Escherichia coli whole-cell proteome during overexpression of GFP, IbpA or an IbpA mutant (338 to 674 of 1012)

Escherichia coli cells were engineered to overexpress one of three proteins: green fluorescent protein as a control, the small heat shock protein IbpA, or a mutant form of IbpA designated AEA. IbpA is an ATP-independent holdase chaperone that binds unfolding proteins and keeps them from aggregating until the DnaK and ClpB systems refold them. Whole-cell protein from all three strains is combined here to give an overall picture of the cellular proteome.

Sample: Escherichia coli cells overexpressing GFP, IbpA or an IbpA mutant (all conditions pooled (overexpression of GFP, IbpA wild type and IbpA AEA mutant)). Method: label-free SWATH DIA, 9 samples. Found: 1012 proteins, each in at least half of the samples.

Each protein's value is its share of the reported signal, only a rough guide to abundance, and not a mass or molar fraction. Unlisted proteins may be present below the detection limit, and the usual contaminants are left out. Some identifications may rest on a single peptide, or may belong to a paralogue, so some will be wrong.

gene	protein	amount (%)
apt	Adenine phosphoribosyltransferase	0.031
ucpA	Oxidoreductase UcpA	0.031
minE	Cell division topological specificity factor	0.031
stpA	DNA-binding protein StpA	0.031
ddlA	D-alanine--D-alanine ligase A	0.031
iscA	Iron-binding protein IscA	0.03
glyQ	Glycine--tRNA ligase alpha subunit	0.03
surA	Chaperone SurA	0.03
tabA	Toxin-antitoxin biofilm protein TabA	0.03
bamD	Outer membrane protein assembly factor BamD	0.03
trpS	Tryptophan--tRNA ligase	0.029
erpA	Iron-sulfur cluster insertion protein ErpA	0.029
plsB	Glycerol-3-phosphate acyltransferase	0.029
yebC	Probable transcriptional regulatory protein YebC	0.029
ybaY	Uncharacterized lipoprotein YbaY	0.029
pyrC	Dihydroorotase	0.029
udp	Uridine phosphorylase	0.029
ydjA	Putative NAD(P)H nitroreductase YdjA	0.029
crp	DNA-binding transcriptional dual regulator CRP	0.029
hldE	Bifunctional protein HldE	0.029
fbp	Fructose-1,6-bisphosphatase class 1	0.029
ssb	Single-stranded DNA-binding protein	0.028
zwf	Glucose-6-phosphate 1-dehydrogenase	0.028
yajC	Sec translocon accessory complex subunit YajC	0.028
potD	Spermidine/putrescine-binding periplasmic protein	0.028
secD	Protein translocase subunit SecD	0.028
sdaB	L-serine dehydratase 2	0.028
lrp	Leucine-responsive regulatory protein	0.028
bcp	Peroxiredoxin Bcp	0.028
panB	3-methyl-2-oxobutanoate hydroxymethyltransferase	0.027
ygfZ	tRNA-modifying protein YgfZ	0.027
gcvT	Aminomethyltransferase	0.027
prfC	Peptide chain release factor RF3	0.027
malM	Maltose operon periplasmic protein	0.027
elbB	Glyoxalase ElbB	0.027
selD	Selenide, water dikinase	0.027
malP	Maltodextrin phosphorylase	0.027
iscR	HTH-type transcriptional regulator IscR	0.027
hscA	Chaperone protein HscA	0.027
tdh	L-threonine 3-dehydrogenase	0.027
glpQ	Glycerophosphodiester phosphodiesterase, periplasmic	0.027
ompT	Protease 7	0.027
ppiB	Peptidyl-prolyl cis-trans isomerase B	0.027
rpmD	Large ribosomal subunit protein uL30	0.027
purB	Adenylosuccinate lyase	0.027
hflK	Modulator of FtsH protease HflK	0.026
speA	Biosynthetic arginine decarboxylase	0.026
uspA	Universal stress protein A	0.025
serC	Phosphoserine aminotransferase	0.025
bamC	Outer membrane protein assembly factor BamC	0.025
nfsB	Oxygen-insensitive NAD(P)H nitroreductase	0.024
tolB	Tol-Pal system protein TolB	0.024
ycaO	Ribosomal protein S12 methylthiotransferase accessory factor YcaO	0.024
gshB	Glutathione synthetase	0.024
uxuB	D-mannonate oxidoreductase	0.023
suhB	Nus factor SuhB	0.023
wbbI	Beta-1,6-galactofuranosyltransferase WbbI	0.023
fnr	Fumarate and nitrate reduction regulatory protein	0.023
yeaD	Putative glucose-6-phosphate 1-epimerase	0.023
rluB	Ribosomal large subunit pseudouridine synthase B	0.023
ecnB	Entericidin B	0.023
gnsB	Protein GnsB	0.023
accB	Biotin carboxyl carrier protein of acetyl-CoA carboxylase	0.022
proV	Glycine betaine/proline betaine transport system ATP-binding protein ProV	0.022
ybjP	Uncharacterized lipoprotein YbjP	0.022
ybeD	UPF0250 protein YbeD	0.022
mlaC	Intermembrane phospholipid transport system binding protein MlaC	0.022
degP	Periplasmic serine endoprotease DegP	0.022
yncE	Uncharacterized protein YncE	0.022
murA	UDP-N-acetylglucosamine 1-carboxyvinyltransferase	0.022
pgl	6-phosphogluconolactonase	0.022
map	Methionine aminopeptidase	0.021
deoC	Deoxyribose-phosphate aldolase	0.021
galF	UTP--glucose-1-phosphate uridylyltransferase	0.021
rbsK	Ribokinase	0.021
pepQ	Xaa-Pro dipeptidase	0.021
yaeH	UPF0325 protein YaeH	0.021
rbfA	30S ribosome-binding factor	0.021
proX	Glycine betaine/proline betaine-binding periplasmic protein	0.02
crl	Sigma factor-binding protein Crl	0.02
dadX	Alanine racemase, catabolic	0.02
hflC	Modulator of FtsH protease HflC	0.02
luxS	S-ribosylhomocysteine lyase	0.02
obgE	GTPase ObgE/CgtA	0.02
cnoX	Chaperedoxin	0.02
hpt	Hypoxanthine phosphoribosyltransferase	0.02
maoP	Macrodomain Ori protein	0.019
purU	Formyltetrahydrofolate deformylase	0.019
ispG	4-hydroxy-3-methylbut-2-en-1-yl diphosphate synthase (flavodoxin)	0.019
cmk	Cytidylate kinase	0.019
yggX	Probable Fe(2+)-trafficking protein	0.019
yfbU	UPF0304 protein YfbU	0.018
dacA	D-alanyl-D-alanine carboxypeptidase DacA	0.018
tatA	Sec-independent protein translocase protein TatA	0.018
talA	Transaldolase A	0.018
frmA	S-(hydroxymethyl)glutathione dehydrogenase	0.018
yhbY	RNA-binding protein YhbY	0.018
manA	Mannose-6-phosphate isomerase	0.018
ybgI	GTP cyclohydrolase 1 type 2 homolog	0.018
katE	Catalase HPII	0.017
secY	Protein translocase subunit SecY	0.017
ftnA	Bacterial non-heme ferritin	0.017
uspF	Universal stress protein F	0.017
astC	Succinylornithine transaminase	0.017
cysS	Cysteine--tRNA ligase	0.017
alsB	D-allose-binding periplasmic protein	0.017
ubiE	Ubiquinone/menaquinone biosynthesis C-methyltransferase UbiE	0.016
rcsB	Transcriptional regulatory protein RcsB	0.016
nrdB	Ribonucleoside-diphosphate reductase 1 subunit beta	0.016
rpoD	RNA polymerase sigma factor RpoD	0.016
fdx	2Fe-2S ferredoxin	0.016
yedF	Putative sulfur carrier protein YedF	0.016
ydhF	Oxidoreductase YdhF	0.016
ppc	Phosphoenolpyruvate carboxylase	0.016
pspA	Phage shock protein A	0.016
glnB	Nitrogen regulatory protein P-II 1	0.016
rapA	RNA polymerase-associated protein RapA	0.016
ompR	DNA-binding dual transcriptional regulator OmpR	0.016
cstA	Peptide transporter CstA	0.016
rfbD	dTDP-4-dehydrorhamnose reductase	0.015
ibpB	Small heat shock protein IbpB	0.015
ilvB	Acetolactate synthase isozyme 1 large subunit	0.015
hemX	Protein HemX	0.015
fdoH	Formate dehydrogenase-O iron-sulfur subunit	0.015
ldhA	D-lactate dehydrogenase	0.015
rlmN	Dual-specificity RNA methyltransferase RlmN	0.015
rfbC	dTDP-4-dehydrorhamnose 3,5-epimerase	0.015
yajG	Uncharacterized lipoprotein YajG	0.015
miaB	tRNA-2-methylthio-N(6)-dimethylallyladenosine synthase	0.015
lptB	Lipopolysaccharide export system ATP-binding protein LptB	0.015
elaB	Protein ElaB	0.015
sdhD	Succinate dehydrogenase hydrophobic membrane anchor subunit	0.014
uxaB	Altronate oxidoreductase	0.014
fur	Ferric uptake regulation protein	0.014
mrp	Iron-sulfur cluster carrier protein	0.014
thiI	tRNA sulfurtransferase	0.014
kdsB	3-deoxy-manno-octulosonate cytidylyltransferase	0.014
dacC	D-alanyl-D-alanine carboxypeptidase DacC	0.014
ftsY	Signal recognition particle receptor FtsY	0.014
eco	Ecotin	0.014
osmC	Peroxiredoxin OsmC	0.013
sseA	3-mercaptopyruvate sulfurtransferase	0.013
bglA	6-phospho-beta-glucosidase BglA	0.013
thrC	Threonine synthase	0.013
fldA	Flavodoxin 1	0.013
hemB	Delta-aminolevulinic acid dehydratase	0.013
fmt	Methionyl-tRNA formyltransferase	0.013
mlaA	Intermembrane phospholipid transport system lipoprotein MlaA	0.013
nagE	PTS system N-acetylglucosamine-specific EIICBA component	0.013
nuoA	NADH-quinone oxidoreductase subunit A	0.013
dut	Deoxyuridine 5'-triphosphate nucleotidohydrolase	0.013
nanK	N-acetylmannosamine kinase	0.013
bamB	Outer membrane protein assembly factor BamB	0.013
cdd	Cytidine deaminase	0.013
mtnN	5'-methylthioadenosine/S-adenosylhomocysteine nucleosidase	0.013
acrB	Multidrug efflux pump subunit AcrB	0.013
wrbA	NAD(P)H dehydrogenase (quinone)	0.012
hchA	Protein/nucleic acid deglycase 1	0.012
srlB	PTS system glucitol/sorbitol-specific EIIA component	0.012
pyrD	Dihydroorotate dehydrogenase (quinone)	0.012
lptD	LPS-assembly protein LptD	0.012
prc	Tail-specific protease	0.012
clpA	ATP-dependent Clp protease ATP-binding subunit ClpA	0.012
fruA	PTS system fructose-specific EIIB'BC component	0.012
ribC	Riboflavin synthase	0.012
can	Carbonic anhydrase 2	0.012
add	Adenosine deaminase	0.012
def	Peptide deformylase	0.012
pyrH	Uridylate kinase	0.012
aroK	Shikimate kinase 1	0.012
yggE	Uncharacterized protein YggE	0.011
rplN	Large ribosomal subunit protein uL14	0.011
yihX	Alpha-D-glucose 1-phosphate phosphatase YihX	0.011
ppiC	Peptidyl-prolyl cis-trans isomerase C	0.011
xseB	Exodeoxyribonuclease 7 small subunit	0.011
ygaM	Uncharacterized protein YgaM	0.011
ydhR	Putative monooxygenase YdhR	0.011
pssA	CDP-diacylglycerol--serine O-phosphatidyltransferase PssA	0.011
ycaR	UPF0434 protein YcaR	0.011
pfkA	ATP-dependent 6-phosphofructokinase isozyme 1	0.011
pyrF	Orotidine 5'-phosphate decarboxylase	0.011
yedE	Probable transporter YedE	0.011
gdhA	NADP-specific glutamate dehydrogenase	0.011
hisJ	Histidine-binding periplasmic protein	0.011
yejK	Nucleoid-associated protein YejK	0.011
tcyP	L-cystine transporter TcyP	0.011
ybaB	Nucleoid-associated protein YbaB	0.011
pntA	NAD(P) transhydrogenase subunit alpha	0.011
folX	Dihydroneopterin triphosphate 2'-epimerase	0.011
rnc	Ribonuclease 3	0.011
glnQ	Glutamine transport ATP-binding protein GlnQ	0.011
msbA	ATP-dependent lipid A-core flippase	0.011
metJ	Met repressor	0.011
rimO	Ribosomal protein uS12 methylthiotransferase RimO	0.011
aroG	Phospho-2-dehydro-3-deoxyheptonate aldolase, Phe-sensitive	0.011
cydA	Cytochrome bd-I ubiquinol oxidase subunit 1	0.01
proXp-y	Multifunctional Ser/Thr-tRNA deacylase ProXp-y	0.01
fruB	Multiphosphoryl transfer protein	0.01
fis	DNA-binding protein Fis	0.01
glk	Glucokinase	0.01
yfiF	Uncharacterized tRNA/rRNA methyltransferase YfiF	0.01
fruK	1-phosphofructokinase	0.01
rbsD	D-ribose pyranase	0.01
pepA	Cytosol aminopeptidase	0.01
menB	1,4-dihydroxy-2-naphthoyl-CoA synthase	0.01
wzzB	Chain length determinant protein	0.01
yfeX	Dye-decolorizing peroxidase YfeX	0.01
kdgR	HTH-type transcriptional regulator KdgR	0.01
yceD	Large ribosomal RNA subunit accumulation protein YceD	0.0099
rlmL	Ribosomal RNA large subunit methyltransferase K/L	0.0099
hdhA	7alpha-hydroxysteroid dehydrogenase	0.0099
grxC	Glutaredoxin 3	0.0098
borD	Prophage lipoprotein Bor homolog	0.0098
ffh	Signal recognition particle protein	0.0098
pepP	Xaa-Pro aminopeptidase	0.0098
kbp	Potassium binding protein Kbp	0.0096
purR	HTH-type transcriptional repressor PurR	0.0095
mioC	Protein MioC	0.0095
yeeN	Probable transcriptional regulatory protein YeeN	0.0095
dolP	Outer membrane lipoprotein DolP	0.0094
secG	Protein-export membrane protein SecG	0.0094
speE	Polyamine aminopropyltransferase	0.0094
glcG	Protein GlcG	0.0093
parC	DNA topoisomerase 4 subunit A	0.0093
glgC	Glucose-1-phosphate adenylyltransferase	0.0092
der	GTPase Der	0.0092
udk	Uridine kinase	0.0092
glaH	Glutarate 2-hydroxylase	0.0091
seqA	Negative modulator of initiation of replication	0.0091
dcrB	Inner membrane lipoprotein DcrB	0.0091
secE	Protein translocase subunit SecE	0.0091
btuE	Thioredoxin/glutathione peroxidase BtuE	0.0091
nadE	NH(3)-dependent NAD(+) synthetase	0.0088
dcuA	C4-dicarboxylate transporter DcuA	0.0088
usg	USG-1 protein	0.0088
mukB	Chromosome partition protein MukB	0.0087
agp	Glucose-1-phosphatase	0.0086
moaB	Molybdenum cofactor biosynthesis protein B	0.0085
engB	Probable GTP-binding protein EngB	0.0085
galM	Aldose 1-epimerase	0.0084
fbaB	Fructose-bisphosphate aldolase class 1	0.0084
ydeN	Uncharacterized sulfatase YdeN	0.0084
dsbA	Thiol:disulfide interchange protein DsbA	0.0083
hsdM	Type I restriction enzyme EcoKI methylase subunit	0.0083
mpl	UDP-N-acetylmuramate--L-alanyl-gamma-D-glutamyl-meso-2,6-diaminoheptandioate ligase	0.0082
nuoH	NADH-quinone oxidoreductase subunit H	0.0082
purC	Phosphoribosylaminoimidazole-succinocarboxamide synthase	0.0081
argT	Lysine/arginine/ornithine-binding periplasmic protein	0.0081
ushA	Protein UshA	0.008
ydfG	NADP-dependent 3-hydroxy acid dehydrogenase YdfG	0.0079
pmbA	Metalloprotease PmbA	0.0079
gor	Glutathione reductase	0.0078
msrC	Free methionine-R-sulfoxide reductase	0.0078
mlaD	Intermembrane phospholipid transport system binding protein MlaD	0.0078
fre	NAD(P)H-flavin reductase	0.0077
putP	Sodium/proline symporter	0.0076
galK	Galactokinase	0.0076
dcp	Dipeptidyl carboxypeptidase	0.0076
yebF	Protein YebF	0.0076
rpe	Ribulose-phosphate 3-epimerase	0.0076
tmaR	Pole-localizer protein TmaR	0.0075
yedD	Uncharacterized lipoprotein YedD	0.0075
cpoB	Cell division coordinator CpoB	0.0074
ttcA	tRNA-cytidine(32) 2-sulfurtransferase	0.0074
yagU	Inner membrane protein YagU	0.0074
mipA	MltA-interacting protein	0.0074
proB	Glutamate 5-kinase	0.0073
htpX	Protease HtpX	0.0073
rimP	Ribosome maturation factor RimP	0.0072
purL	Phosphoribosylformylglycinamidine synthase	0.0072
cysP	Thiosulfate-binding protein	0.0072
rraA	Regulator of ribonuclease activity A	0.0072
ribB	3,4-dihydroxy-2-butanone 4-phosphate synthase	0.0072
rdgB	dITP/XTP pyrophosphatase	0.0071
ppnN	Pyrimidine/purine nucleotide 5'-monophosphate nucleosidase	0.0071
oppD	Oligopeptide transport ATP-binding protein OppD	0.007
lpoA	Penicillin-binding protein activator LpoA	0.007
cpxR	Transcriptional regulatory protein CpxR	0.007
mscS	Small-conductance mechanosensitive channel	0.007
trpA	Tryptophan synthase alpha chain	0.0069
yqhD	NADPH-dependent aldehyde reductase YqhD	0.0069
yfcZ	UPF0381 protein YfcZ	0.0069
yahK	Aldehyde reductase YahK	0.0068
artI	Putative ABC transporter arginine-binding protein 2	0.0068
yciN	Protein YciN	0.0068
nlpD	Murein hydrolase activator NlpD	0.0067
cfa	Cyclopropane-fatty-acyl-phospholipid synthase	0.0066
tsuB	Putative sulfur carrier protein TsuB	0.0066
malK	Maltose/maltodextrin import ATP-binding protein MalK	0.0066
orn	Oligoribonuclease	0.0066
betB	Betaine aldehyde dehydrogenase	0.0065
ygfB	UPF0149 protein YgfB	0.0065
trpB	Tryptophan synthase beta chain	0.0065
proA	Gamma-glutamyl phosphate reductase	0.0065
ghrA	Glyoxylate/hydroxypyruvate reductase A	0.0064
hemC	Porphobilinogen deaminase	0.0064
prmB	Ribosomal protein uL3 glutamine methyltransferase	0.0064
rob	Right origin-binding protein	0.0064
pfkB	ATP-dependent 6-phosphofructokinase isozyme 2	0.0063
yhgF	Protein YhgF	0.0063
ychN	Protein YchN	0.0062
mukE	Chromosome partition protein MukE	0.0062
iscX	Protein IscX	0.0062
rpiR	HTH-type transcriptional regulator RpiR	0.0062
speB	Agmatinase	0.0062
ygiN	Probable quinol monooxygenase YgiN	0.0061
rnk	Regulator of nucleoside diphosphate kinase	0.0061
uup	ATP-binding protein Uup	0.0061
ycdY	Chaperone protein YcdY	0.006
cspD	Cold shock-like protein CspD	0.006
rsmB	Ribosomal RNA small subunit methyltransferase B	0.006
hslV	ATP-dependent protease subunit HslV	0.006
polA	DNA polymerase I	0.006
yiaD	Probable lipoprotein YiaD	0.006
ygiW	Protein YgiW	0.0059
fkpB	FKBP-type 16 kDa peptidyl-prolyl cis-trans isomerase	0.0059
potA	Spermidine/putrescine import ATP-binding protein PotA	0.0059
mhpR	DNA-binding transcriptional activator MhpR	0.0059
bolA	DNA-binding transcriptional regulator BolA	0.0058
ybeL	Uncharacterized protein YbeL	0.0058
msrB	Peptide methionine sulfoxide reductase MsrB	0.0057
rph	Truncated inactive ribonuclease PH	0.0057
rihC	Non-specific ribonucleoside hydrolase RihC	0.0057
dctA	Aerobic C4-dicarboxylate transport protein	0.0057
nagD	Ribonucleotide monophosphatase NagD	0.0056
nuoL	NADH-quinone oxidoreductase subunit L	0.0056
glmU	Bifunctional protein GlmU	0.0056
ghrB	Glyoxylate/hydroxypyruvate reductase B	0.0056
uxaA	Altronate dehydratase	0.0056
srlE	PTS system glucitol/sorbitol-specific EIIB component	0.0055
ybiS	Probable L,D-transpeptidase YbiS	0.0055
zapA	Cell division protein ZapA	0.0054
sdaC	Serine transporter SdaC	0.0053
proP	Proline/betaine transporter	0.0053
rcsF	Outer membrane lipoprotein RcsF	0.0053
ybiB	Uncharacterized protein YbiB	0.0053
parE	DNA topoisomerase 4 subunit B	0.0052